## SHIN1 plus inosine versus SHIN1 alone in mouse erythroid progenitors: polar metabolites

Erythroid progenitors from embryonic day 14.5 mouse fetal liver were treated for 48 hours with the SHMT1/2 inhibitor SHIN1, with or without 100 µM inosine. SHIN1 deprives cells of the folate one-carbon units needed for de novo purine synthesis. Adding inosine supplies purines through the salvage pathway, so this comparison shows which effects of SHIN1 stem from purine shortage.

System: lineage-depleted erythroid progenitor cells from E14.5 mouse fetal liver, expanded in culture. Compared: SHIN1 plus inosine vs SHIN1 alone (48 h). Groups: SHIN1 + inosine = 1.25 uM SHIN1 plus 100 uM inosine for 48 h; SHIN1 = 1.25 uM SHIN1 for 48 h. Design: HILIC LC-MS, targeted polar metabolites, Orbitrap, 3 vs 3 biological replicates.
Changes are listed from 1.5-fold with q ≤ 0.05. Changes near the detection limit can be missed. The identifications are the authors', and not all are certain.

Of 70 compounds tested, 13 were higher and 6 lower in “SHIN1 + inosine” than in “SHIN1”.

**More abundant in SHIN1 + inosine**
• Hypoxanthine — 42×, q=1e-07
• Glycerophosphocholine — 11×, q=1e-06
• Taurine — 7.5×, q=2e-05
• Phosphocholine — 6.5×, q=2e-05
• Hypotaurine — 3.3×, q=0.001
• AMP — 3.3×, q=0.004
• Fructose 1,6-bisphosphate — 3.3×, q=0.003
• Acetyl-CoA — 2.5×, q=0.002
• UDP-N-acetylglucosamine — 2.3×, q=0.003
• Sedoheptulose 7-phosphate — 2.2×, q=0.005
• Malic acid — 1.9×, q=0.005
• ATP — 1.9×, q=0.01
• Proline — 1.6×, q=0.01

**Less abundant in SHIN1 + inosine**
• Cystine — 2.3×, q=0.01
• 6-Phosphogluconic acid — 2.3×, q=0.01
• Glucose — 2.3×, q=0.007
• Histidine — 1.8×, q=0.01
• Lysine — 1.7×, q=0.02
• Arginine — 1.7×, q=0.01

Adding inosine raises hypoxanthine strongly and restores AMP, ATP, glycerophosphocholine, phosphocholine and taurine, which SHIN1 alone had lowered. Glucose, 6-phosphogluconic acid and cystine, which SHIN1 had raised, are lower with inosine. Together these point to purine depletion as the main driver of the SHIN1 metabolic phenotype in these cells.